Title: Male versus female metabolite levels in young whole Drosophila melanogaster

Virgin males and females from the same lines of Drosophila melanogaster were reared on banana medium and frozen whole at 5 days after eclosion. Polar metabolites were measured by targeted HILIC LC-MS/MS. Females are larger and carry ovaries, so whole-body comparisons combine sex differences in metabolism with differences in body composition.

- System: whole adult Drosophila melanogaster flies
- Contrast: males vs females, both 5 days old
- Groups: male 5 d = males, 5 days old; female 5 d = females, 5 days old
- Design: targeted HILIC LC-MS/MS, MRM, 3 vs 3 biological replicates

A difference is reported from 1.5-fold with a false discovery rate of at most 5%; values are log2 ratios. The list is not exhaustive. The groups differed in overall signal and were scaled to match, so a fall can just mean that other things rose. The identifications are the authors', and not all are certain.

Of 111 compounds compared, 6 were higher and 8 lower in “male 5 d” than in “female 5 d”.

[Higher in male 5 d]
Molecule	Log2 fold change	Same direction in
Sarcosine	+2.8	3/3
Linolenic acid	+2.0	3/3
Putrescine	+1.8	3/3
Inositol	+1.4	3/3
Uric acid	+0.8	3/3

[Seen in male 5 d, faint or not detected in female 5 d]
Name	Replicates detected
Mevalonic acid	3/3

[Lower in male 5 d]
Molecule	Log2 fold change	Same direction in
Kynurenine	-1.5	3/3
Pantothenic acid	-1.3	3/3
Cytidine	-1.1	3/3
Asparagine	-1.1	3/3
Lysine	-1.0	3/3
Pipecolic acid	-1.0	3/3
Phenylalanine	-0.9	3/3
1-Methyladenosine	-0.8	3/3

Sarcosine has the largest measured fold change, about sevenfold higher in males, and linolenic acid, putrescine and inositol are also higher; mevalonic acid is detected only in males. Kynurenine, pantothenic acid, cytidine and several amino acids are lower in males, which may partly reflect the nutrient-rich ovaries of females.